== TG 8:0_16:0_16:0 ==

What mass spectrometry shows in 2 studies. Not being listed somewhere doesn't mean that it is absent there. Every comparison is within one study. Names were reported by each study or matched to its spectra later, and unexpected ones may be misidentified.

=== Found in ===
* brown adipose tissue (Mus musculus); 1 study
* kidney (Mus musculus); 1 study
* white adipose tissue (Mus musculus); 1 study
* lung (Mus musculus); 1 study